# Gallus gallus DHRS7B (Uncharacterized protein) [A0A3Q2UBH5]

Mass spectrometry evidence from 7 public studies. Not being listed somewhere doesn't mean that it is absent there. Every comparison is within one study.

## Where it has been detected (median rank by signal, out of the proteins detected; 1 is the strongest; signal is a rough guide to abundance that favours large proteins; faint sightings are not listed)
breast muscle [no. 320 of 1300 (1 study)]
chondrogenic micromass culture [no. 2700 of 5900 (1 study)]
DT40 cells [no. 3100 of 6100 (1 study)]
liver [no. 3000 of 5300 (1 study)]
brain [no. 4400 of 6300 (1 study)]

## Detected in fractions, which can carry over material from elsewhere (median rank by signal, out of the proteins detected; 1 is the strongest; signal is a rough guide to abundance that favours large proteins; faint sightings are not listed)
pectoralis major muscle, sarcoplasmic reticulum [no. 100 of 1700 (1 study)]

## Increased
chondrogenic micromass cultures from chicken embryonic limb bud chondroprogenitor cells | day 15 vs day 1 of chondrogenic culture | 2.4× (n=3)
chondrogenic micromass cultures from chicken embryonic limb bud chondroprogenitor cells | day 6 vs day 1 of chondrogenic culture | 1.8× (n=3)

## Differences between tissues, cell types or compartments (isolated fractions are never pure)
Gallus gallus embryo cells | migrasomes (collagen) vs cell body | 2.8× higher (n=3)
Gallus gallus embryo cells | migrasomes (trypsin) vs cell body | 2.5× higher (n=2)